## Mus musculus Lrp5 Low-density lipoprotein receptor-related protein 5

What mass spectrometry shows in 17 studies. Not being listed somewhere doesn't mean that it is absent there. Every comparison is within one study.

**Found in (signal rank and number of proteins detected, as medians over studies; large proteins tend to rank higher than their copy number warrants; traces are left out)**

- fetal liver HSPCs; no. 310 of 3800 (1 study)
- jejunum; no. 2000 of 7600 (2 studies, 1100 to 2900)
- nucleus pulposus; no. 1700 of 4300 (1 study)
- stomach; no. 2400 of 7100 (1 study)
- gonadal adipose tissue; no. 3300 of 6400 (1 study)
- NIH-3T3 cells; no. 3900 of 6800 (1 study)
- lung; no. 4400 of 8300 (2 studies, 3300 to 5600)
- MutuDC cells; no. 4200 of 6400 (1 study)
- Hepa 1-6 cells; no. 4600 of 7800 (1 study)
- hepatoma cells; no. 5600 of 8600 (1 study)
- blood progenitor cells; no. 5600 of 8300 (1 study)

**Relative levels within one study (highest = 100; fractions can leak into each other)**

- kidney 100, liver 28, stomach 8, gonadal adipose tissue 5, down to lung 4

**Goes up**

- cytoplasmic fraction of bone marrow cells from INR leukemic mice co-cultured with bone marrow endothelial cells; Compound 27 Elovl1 inhibitor (5 days) vs vehicle: 1.7x (n=3)
- serum-free conditioned medium of mouse RAW264.7 macrophage cells; DMXAA (4 h) vs DMSO: 2.3x (n=3)

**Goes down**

- immortalized adult-derived mouse microglial (IMG) cells; LPS (24 h) vs untreated, in wild type cells: 2.2x (n=3)
- MutuDC dendritic cell line from mouse; CpG vs mock: 24x (n=3)

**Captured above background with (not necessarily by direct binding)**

- streptavidin pull-downs from mouse MuTuDC dendritic cells expressing TurboID-IRAP; biotin added vs no biotin, after yeast cell uptake: quantified only in with biotin (n=4)

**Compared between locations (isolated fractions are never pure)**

- extracellular vesicles from mouse 4T1 breast cancer cells; MoVes vs small EVs: 1.9x lower (n=3)

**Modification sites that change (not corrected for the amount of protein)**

- Y517 phosphotyrosine (Q91VN0): mouse NMuMG mammary epithelial cells stably expressing the indicated construct; Fgfr2 lacking exon 18 vs full-length Fgfr2: 2x higher (n=3)